Title: Protein content of whole lung from adult control mice given doxycycline [1-428 of 3857]

Right lung lobes were taken from adult littermate controls of mice with an inducible lung-epithelial Nedd4-2 deletion; the controls keep Nedd4-2. In the deletion system a doxycycline-driven transactivator turns on Cre in airway epithelium. The controls drank doxycycline water for about three months and were fed normal food for the final month. Lysates included both the soluble fraction and the urea-solubilised insoluble pellet, so extracellular matrix is represented.

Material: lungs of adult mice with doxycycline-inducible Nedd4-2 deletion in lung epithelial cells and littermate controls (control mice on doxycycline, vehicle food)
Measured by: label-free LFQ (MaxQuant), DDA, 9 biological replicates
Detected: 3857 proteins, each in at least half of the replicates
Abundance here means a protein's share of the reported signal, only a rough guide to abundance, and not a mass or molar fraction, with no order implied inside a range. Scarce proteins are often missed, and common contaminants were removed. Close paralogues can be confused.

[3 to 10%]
Actg1 – Actin, cytoplasmic 2
Alb – Albumin

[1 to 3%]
Ager – Advanced glycosylation end product-specific receptor
Cbr2 – Carbonyl reductase [NADPH] 2
Col1a1 – Collagen alpha-1(I) chain
Col1a2 – Collagen alpha-2(I) chain
H2bc18 – Histone H2B type 2-B
Hba – Hemoglobin subunit alpha
Hspg2 – Basement membrane-specific heparan sulfate proteoglycan core protein
Msn – Moesin
Myh14 – Myosin-14
Myh9 – Myosin-9
Sptan1 – Spectrin alpha chain, non-erythrocytic 1
Vim – Vimentin

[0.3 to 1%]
Aldh1a1 – Aldehyde dehydrogenase 1A1
Aldh2 – Aldehyde dehydrogenase, mitochondrial
Anxa2 – Annexin A2
Anxa5 – Annexin A5
Atp5f1a – ATP synthase F(1) complex subunit alpha, mitochondrial
Atp5f1b – ATP synthase F(1) complex catalytic subunit beta, mitochondrial
Cavin1 – Caveolae-associated protein 1
Col3a1 – Collagen alpha-1(III) chain
Col4a1 – Collagen alpha-1(IV) chain
Col4a2 – Collagen alpha-2(IV) chain
Dpysl2 – Dihydropyrimidinase-related protein 2
Fbn1 – Fibrillin-1
Flna – Filamin-A
H1-2 – Histone H1.2
H1-4 – Histone H1.4
H3c2 – Histone H3.2
H4c1 – Histone H4
Hbb-b1 – Hemoglobin subunit beta-1
Hist1h2ap/Hist1h2ao/Hist1h2an/… – Histone H2A type 1-P
Hspa5 – Endoplasmic reticulum chaperone BiP
Hspa8 – Heat shock cognate 71 kDa protein
Krt19 – Keratin, type I cytoskeletal 19
Lamb2 – Laminin subunit beta-2
Lamc1 – Laminin subunit gamma-1
Lmna – Prelamin-A/C
Mdh2 – Malate dehydrogenase, mitochondrial
Myh10 – Myosin-10
Myh6 – Myosin-6
Myl6 – Myosin light polypeptide 6
Plec – Plectin
Ppia – Peptidyl-prolyl cis-trans isomerase A
Prdx6 – Peroxiredoxin-6
Prx – Periaxin
Scgb1a1 – Uteroglobin
Selenbp1/Selenbp2 – Methanethiol oxidase
Sptbn1 – Spectrin beta chain, non-erythrocytic 1
Tf – Serotransferrin
Tln1 – Talin-1
Tpm3 – Tropomyosin alpha-3 chain
Tuba1c – Tubulin alpha-1C chain
Tubb4b – Tubulin beta-4B chain
Vcl – Vinculin
Ywhaz – 14-3-3 protein zeta/delta

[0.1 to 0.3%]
Acaa2 – 3-ketoacyl-CoA thiolase, mitochondrial
Acat1 – Acetyl-CoA acetyltransferase, mitochondrial
Aco2 – Aconitate hydratase, mitochondrial
Acta1 – Actin, alpha skeletal muscle
Actn1 – Alpha-actinin-1
Actn4 – Alpha-actinin-4
Agrn – Agrin
Ahsg – Alpha-2-HS-glycoprotein
Aldoa – Fructose-bisphosphate aldolase A
Anxa1 – Annexin A1
Anxa3 – Annexin A3
Anxa6 – Annexin A6
Arhgdia – Rho GDP-dissociation inhibitor 1
Atp1a1 – Sodium/potassium-transporting ATPase subunit alpha-1
Bcam – Basal cell adhesion molecule
C3 – Complement C3
Calm3/Calm2/Calm1 – Calmodulin-3
Calr – Calreticulin
Cap1 – Adenylyl cyclase-associated protein 1
Cat – Catalase
Cavin2 – Caveolae-associated protein 2
Ces1d – Carboxylesterase 1D
Cfl1 – Cofilin-1
Clic5 – Chloride intracellular channel protein 5
Cltc – Clathrin heavy chain 1
Col6a1 – Collagen alpha-1(VI) chain
Crip2 – Cysteine-rich protein 2
Csrp1 – Cysteine and glycine-rich protein 1
Ctnna1 – Catenin alpha-1
Cyp2f2 – Cytochrome P450 2F2
Des – Desmin
Dync1h1 – Cytoplasmic dynein 1 heavy chain 1
Eef1a1 – Elongation factor 1-alpha 1
Eef2 – Elongation factor 2
Ehd1 – EH domain-containing protein 1
Ehd2 – EH domain-containing protein 2
Ehd4 – EH domain-containing protein 4
Eno1 – Alpha-enolase
Epb41l2 – Band 4.1-like protein 2
Ezr – Ezrin
Fasn – Fatty acid synthase
Fhl1 – Four and a half LIM domains protein 1
Flnb – Filamin-B
Fmo2 – Dimethylaniline monooxygenase [N-oxide-forming] 2
Fn1 – Fibronectin
Gapdh – Glyceraldehyde-3-phosphate dehydrogenase
Glud1 – Glutamate dehydrogenase 1, mitochondrial
Gnai2 – Guanine nucleotide-binding protein G(i) subunit alpha-2
Gprc5a – Retinoic acid-induced protein 3
Gsn – Gelsolin
Gsta3 – Glutathione S-transferase A3
H1-0 – Histone H1.0
H1-3 – Histone H1.3
H1-5 – Histone H1.5
Hmgb1 – High mobility group protein B1
Hnrnpa2b1 – Heterogeneous nuclear ribonucleoproteins A2/B1
Hnrnpm – Heterogeneous nuclear ribonucleoprotein M
Hsp90ab1 – Heat shock protein HSP 90-beta
Hsp90b1 – Endoplasmin
Hspd1 – 60 kDa heat shock protein, mitochondrial
Idh2 – Isocitrate dehydrogenase [NADP], mitochondrial
Inmt – Indolethylamine N-methyltransferase
Iqgap1 – Ras GTPase-activating-like protein IQGAP1
Itgb1 – Integrin beta-1
Krt18 – Keratin, type I cytoskeletal 18
Krt7 – Keratin, type II cytoskeletal 7
Krt8 – Keratin, type II cytoskeletal 8
Lama3 – Laminin subunit alpha-3
Lama5 – Laminin subunit alpha-5
Lamb3 – Laminin subunit beta-3
Lmnb1 – Lamin-B1
Lyz2 – Lysozyme C-2
Macf1 – Microtubule-actin cross-linking factor 1, isoforms 1/2/3/4
Map4 – Microtubule-associated protein 4
Myh11 – Myosin-11
Mylk – Myosin light chain kinase, smooth muscle
Myo1c – Unconventional myosin-Ic
Nherf2 – Na(+)/H(+) exchange regulatory cofactor NHE-RF2
Nid1 – Nidogen-1
Ogdh – 2-oxoglutarate dehydrogenase complex component E1
P4hb – Protein disulfide-isomerase
Pakap – PALM2-AKAP2 fusion protein
Pc – Pyruvate carboxylase, mitochondrial
Pdia3 – Protein disulfide-isomerase A3
Pfn1 – Profilin-1
Pgk1 – Phosphoglycerate kinase 1
Pkm – Pyruvate kinase PKM
Plvap – Plasmalemma vesicle-associated protein
Por – NADPH--cytochrome P450 reductase
Postn – Periostin
Prdx1 – Peroxiredoxin-1
Prdx2 – Peroxiredoxin-2
Pzp – Pregnancy zone protein
Rac1 – Ras-related C3 botulinum toxin substrate 1
Rhoa – Transforming protein RhoA
S100a9 – Protein S100-A9
Serpina1a – Alpha-1-antitrypsin 1-1
Serpina3k – Serine protease inhibitor A3K
Slc4a1 – Band 3 anion transport protein
Sod1 – Superoxide dismutase [Cu-Zn]
Spta1 – Spectrin alpha chain, erythrocytic 1
Srrm2 – Serine/arginine repetitive matrix protein 2
Tagln2 – Transgelin-2
Tgm2 – Protein-glutamine gamma-glutamyltransferase 2
Tjp1 – Tight junction protein 1
Tjp2 – Tight junction protein 2
Tkt – Transketolase
Tmsb4x – Thymosin beta-4
Tpm1 – Tropomyosin alpha-1 chain
Tpm4 – Tropomyosin alpha-4 chain
Tppp3 – Tubulin polymerization-promoting protein family member 3
Tubb5 – Tubulin beta-5 chain
Uba52/Ubb/Ubc – Ubiquitin-ribosomal protein eL40 fusion protein
Vcp – Transitional endoplasmic reticulum ATPase
Vdac1 – Non-selective voltage-gated ion channel VDAC1
Ywhae – 14-3-3 protein epsilon

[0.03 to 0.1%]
Acaa1a – 3-ketoacyl-CoA thiolase A, peroxisomal
Acadl – Long-chain specific acyl-CoA dehydrogenase, mitochondrial
Acly – ATP-citrate synthase
Actr3 – Actin-related protein 3
Add1 – Alpha-adducin
Adh1 – Alcohol dehydrogenase 1
Afdn – Afadin
Akap5 – A-kinase anchor protein 5
Akr1a1 – Aldo-keto reductase family 1 member A1
Akr1b1 – Aldo-keto reductase family 1 member B1
Alcam – CD166 antigen
Aldh6a1 – Methylmalonate-semialdehyde/malonate-semialdehyde dehydrogenase [acylating], mitochondrial
Ank1 – Ankyrin-1
Anxa4 – Annexin A4
Arhgdib – Rho GDP-dissociation inhibitor 2
Arpc1b – Actin-related protein 2/3 complex subunit 1B
Atp2a2 – Sarcoplasmic/endoplasmic reticulum calcium ATPase 2
Atp2a3 – Sarcoplasmic/endoplasmic reticulum calcium ATPase 3
Atp2b1 – Plasma membrane calcium-transporting ATPase 1
Atp5pd – ATP synthase peripheral stalk subunit d, mitochondrial
Atp5po – ATP synthase peripheral stalk subunit OSCP, mitochondrial
Bgn – Biglycan
Blvrb – Flavin reductase (NADPH)
Bpgm – Bisphosphoglycerate mutase
Ca2 – Carbonic anhydrase 2
Ca4 – Carbonic anhydrase 4
Capn2 – Calpain-2 catalytic subunit
Capzb – F-actin-capping protein subunit beta
Cav1 – Caveolin-1
Cct2 – T-complex protein 1 subunit beta
Cct3 – T-complex protein 1 subunit gamma
Cct4 – T-complex protein 1 subunit delta
Cct5 – T-complex protein 1 subunit epsilon
Cct6a – T-complex protein 1 subunit zeta
Cct8 – T-complex protein 1 subunit theta
Cd36 – Platelet glycoprotein 4
Cdc42 – Cell division control protein 42 homolog
Cgn – Cingulin
Ckap4 – Cytoskeleton-associated protein 4
Ckb – Creatine kinase B-type
Cldn18 – Claudin-18
Clic4 – Chloride intracellular channel protein 4
Clu – Clusterin
Cnn1 – Calponin-1
Col5a2 – Collagen alpha-2(V) chain
Col6a2 – Collagen alpha-2(VI) chain
Coro1a – Coronin-1A
Coro1b – Coronin-1B
Coro1c – Coronin-1C
Cox4i1 – Cytochrome c oxidase subunit 4 isoform 1, mitochondrial
Cox5a – Cytochrome c oxidase subunit 5A, mitochondrial
Crip1 – Cysteine-rich protein 1
Cstb – Cystatin-B
Ctnnb1 – Catenin beta-1
Ctnnd1 – Catenin delta-1
Cttn – Src substrate cortactin
Cyb5a – Cytochrome b5
Cyb5r3 – NADH-cytochrome b5 reductase 3
Cyp4b1 – Cytochrome P450 4B1
Dbi – Acyl-CoA-binding protein
Dcn – Decorin
Ddx5 – Probable ATP-dependent RNA helicase DDX5
Dennd4c – DENN domain-containing protein 4C
Dstn – Destrin
Echs1 – Enoyl-CoA hydratase, mitochondrial
Eci1 – Enoyl-CoA delta isomerase 1, mitochondrial
Eef1d – Elongation factor 1-delta
Eef1g – Elongation factor 1-gamma
Eif4a1 – Eukaryotic initiation factor 4A-I
Eif5a – Eukaryotic translation initiation factor 5A-1
Emilin1 – EMILIN-1
Epb41 – Protein 4.1
Ephx1 – Epoxide hydrolase 1
Erh – Enhancer of rudimentary homolog
Esd – S-formylglutathione hydrolase
Esyt1 – Extended synaptotagmin-1
Etfa – Electron transfer flavoprotein subunit alpha, mitochondrial
Etfb – Electron transfer flavoprotein subunit beta
Fabp5 – Fatty acid-binding protein 5
Fbln5 – Fibulin-5
Fermt2 – Fermitin family homolog 2
Fga – Fibrinogen alpha chain
Fgb – Fibrinogen beta chain
Fgg – Fibrinogen gamma chain
Fkbp1a – Peptidyl-prolyl cis-trans isomerase FKBP1A
Fmo1 – Flavin-containing monooxygenase 1
Ganab – Neutral alpha-glucosidase AB
Gatd3 – Glutamine amidotransferase-like class 1 domain-containing protein 3, mitochondrial
Gc – Vitamin D-binding protein
Gdi2 – Rab GDP dissociation inhibitor beta
Gnb1 – Guanine nucleotide-binding protein G(I)/G(S)/G(T) subunit beta-1
Gnb2 – Guanine nucleotide-binding protein G(I)/G(S)/G(T) subunit beta-2
Gpx1 – Glutathione peroxidase 1
Gstm1 – Glutathione S-transferase Mu 1
Gstp1 – Glutathione S-transferase P 1
H1-1 – Histone H1.1
Hadha – Trifunctional enzyme subunit alpha, mitochondrial
Hist2h2aa1/H2ac20 – Histone H2A type 2-A
Hmgb2 – High mobility group protein B2
Hmgn2 – Non-histone chromosomal protein HMG-17
Hnrnpa3 – Heterogeneous nuclear ribonucleoprotein A3
Hnrnpd – Heterogeneous nuclear ribonucleoprotein D0
Hnrnpk – Heterogeneous nuclear ribonucleoprotein K
Hnrnpl – Heterogeneous nuclear ribonucleoprotein L
Hnrnpu – Heterogeneous nuclear ribonucleoprotein U
Hpx – Hemopexin
Hsp90aa1 – Heat shock protein HSP 90-alpha
Hspa12b – Heat shock 70 kDa protein 12B
Hspa4 – Heat shock 70 kDa protein 4
Hspa9 – Stress-70 protein, mitochondrial
Hspb1 – Heat shock protein beta-1
Hspe1 – 10 kDa heat shock protein, mitochondrial
Icam1 – Intercellular adhesion molecule 1
Ighm – Immunoglobulin heavy constant mu
Ilk – Scaffold protein ILK
Immt – MICOS complex subunit Mic60
Itga1 – Integrin alpha-1
Itga3 – Integrin alpha-3
Jup – Junction plakoglobin
Kank2 – KN motif and ankyrin repeat domain-containing protein 2
Khsrp – Far upstream element-binding protein 2
Kng1 – Kininogen-1
Lama4 – Laminin subunit alpha-4
Lamb1 – Laminin subunit beta-1
Lamc2 – Laminin subunit gamma-2
Lasp1 – LIM and SH3 domain protein 1
Lcp1 – Plastin-2
Ldha – L-lactate dehydrogenase A chain
Ldhb – L-lactate dehydrogenase B chain
Lgals1 – Galectin-1
Lgals3 – Galectin-3
Limch1 – LIM and calponin homology domains-containing protein 1
Lmnb2 – Lamin-B2
Lpp – Lipoma-preferred partner homolog
Lrp1 – Prolow-density lipoprotein receptor-related protein 1
Ltf – Lactotransferrin
Lum – Lumican
Macroh2a1 – Core histone macro-H2A.1
Mal2 – Protein MAL2
Mdh1 – Malate dehydrogenase, cytoplasmic
Mecp2 – Methyl-CpG-binding protein 2
Mprip – Myosin phosphatase Rho-interacting protein
Mtco2 – Cytochrome c oxidase subunit 2
Mthfd1 – C-1-tetrahydrofolate synthase, cytoplasmic
Mug1 – Murinoglobulin-1
Mvp – Major vault protein
Myl4 – Myosin light chain 4
Myo1b – Unconventional myosin-Ib
Myof – Myoferlin
Ncl – Nucleolin
Nebl – LIM zinc-binding domain-containing Nebulette
Ngp – Neutrophilic granule protein
Nid2 – Nidogen-2
Nnt – NAD(P) transhydrogenase, mitochondrial
Nono – Non-POU domain-containing octamer-binding protein
Npm1 – Nucleophosmin
Numa1 – Nuclear mitotic apparatus protein 1
Oat – Ornithine aminotransferase, mitochondrial
Ogn – Mimecan
Pabpc1 – Polyadenylate-binding protein 1
Park7 – Parkinson disease protein 7 homolog
Pcbp1 – Poly(rC)-binding protein 1
Pcca – Propionyl-CoA carboxylase alpha chain, mitochondrial
Pdcd6ip – Programmed cell death 6-interacting protein
Pdhb – Pyruvate dehydrogenase E1 component subunit beta, mitochondrial
Pdia4 – Protein disulfide-isomerase A4
Pdia6 – Protein disulfide-isomerase A6
Pdlim1 – PDZ and LIM domain protein 1
Pdlim2 – PDZ and LIM domain protein 2
Pdlim5 – PDZ and LIM domain protein 5
Pebp1 – Phosphatidylethanolamine-binding protein 1
Pecam1 – Platelet endothelial cell adhesion molecule
Pgam1 – Phosphoglycerate mutase 1
Pgd – 6-phosphogluconate dehydrogenase, decarboxylating
Pgrmc1 – Membrane-associated progesterone receptor component 1
Phb1 – Prohibitin 1
Plg – Plasminogen
Pls3 – Plastin-3
Podxl – Podocalyxin
Ppl – Periplakin
Ppp2r1a – Serine/threonine-protein phosphatase 2A 65 kDa regulatory subunit A alpha isoform
Prdx5 – Peroxiredoxin-5, mitochondrial
Prkar2a – cAMP-dependent protein kinase type II-alpha regulatory subunit
Ptbp1 – Polypyrimidine tract-binding protein 1
Rab11b/Rab11a – Ras-related protein Rab-11B
Rab1a – Ras-related protein Rab-1A
Rab21 – Ras-related protein Rab-21
Rab7a – Ras-related protein Rab-7a
Rack1 – Small ribosomal subunit protein RACK1
Ran – GTP-binding nuclear protein Ran
Rap1b – Ras-related protein Rap-1b
Rdx – Radixin
Rnh1 – Ribonuclease inhibitor
Rpl11 – Large ribosomal subunit protein uL5
Rpl13 – Large ribosomal subunit protein eL13
Rpl14 – Large ribosomal subunit protein eL14
Rpl4 – Large ribosomal subunit protein uL4
Rpl5 – Large ribosomal subunit protein uL18
Rpl7a – Large ribosomal subunit protein eL8
Rpl8 – Large ribosomal subunit protein uL2
Rpn1 – Dolichyl-diphosphooligosaccharide--protein glycosyltransferase subunit 1
Rps11 – Small ribosomal subunit protein uS17
Rps6 – Small ribosomal subunit protein eS6
Rps8 – Small ribosomal subunit protein eS8
Rpsa – Small ribosomal subunit protein uS2
Rrbp1 – Ribosome-binding protein 1
S100a10 – Protein S100-A10
S100a6 – Protein S100-A6
S100a8 – Protein S100-A8
Sdha – Succinate dehydrogenase [ubiquinone] flavoprotein subunit, mitochondrial
Sec14l2 – SEC14-like protein 2
Septin11 – Septin-11
Septin2 – Septin-2
Septin7 – Septin-7
Serpinh1 – Serpin H1
Sfpq – Splicing factor, proline- and glutamine-rich
Sftpa1 – Pulmonary surfactant-associated protein A
Sftpc – Surfactant protein C
Sh3d21 – SH3 domain-containing protein 21
Sh3gl1 – Endophilin-A2
Slc25a5 – ADP/ATP translocase 2
Snd1 – Staphylococcal nuclease domain-containing protein 1
Sorbs3 – Vinexin
Sptb – Spectrin beta chain, erythrocytic
Stip1 – Stress-induced-phosphoprotein 1
Suclg1 – Succinate--CoA ligase [ADP/GDP-forming] subunit alpha, mitochondrial
Synm – Synemin
Tagln – Transgelin
Taldo1 – Transaldolase
Tcp1 – T-complex protein 1 subunit alpha
Thbd – Thrombomodulin
Tinagl1 – Tubulointerstitial nephritis antigen-like
Tmod3 – Tropomodulin-3
Tmpo – Lamina-associated polypeptide 2, isoforms beta/delta/epsilon/gamma
Tmsb10 – Thymosin beta-10
Tnks1bp1 – 182 kDa tankyrase-1-binding protein
Tpi1 – Triosephosphate isomerase
Tpm2 – Tropomyosin beta chain
Tspan8 – Tetraspanin-8
Tuba4a – Tubulin alpha-4A chain
Tubb2a – Tubulin beta-2A chain
Tufm – Elongation factor Tu, mitochondrial
Uba1 – Ubiquitin-like modifier-activating enzyme 1
Uqcrc1 – Cytochrome b-c1 complex subunit 1, mitochondrial
Uqcrc2 – Cytochrome b-c1 complex subunit 2, mitochondrial
Vat1 – Synaptic vesicle membrane protein VAT-1 homolog
Vdac2 – Non-selective voltage-gated ion channel VDAC2
Vwf – von Willebrand factor
Wars1 – Tryptophan--tRNA ligase, cytoplasmic
Wdr1 – WD repeat-containing protein 1
Ywhab – 14-3-3 protein beta/alpha
Ywhag – 14-3-3 protein gamma
Ywhah – 14-3-3 protein eta
Ywhaq – 14-3-3 protein theta
Zyx – Zyxin

Alongside cytoskeletal and basement-membrane proteins, the lung-characteristic Ager (a type I alveolar cell marker), Cbr2 and the club-cell secretory protein Scgb1a1 rank high. Albumin, hemoglobin and serotransferrin are prominent, reflecting blood and plasma retained in the tissue. Cardiac myosin Myh6 most likely comes from the myocardial sleeves that surround the mouse pulmonary veins.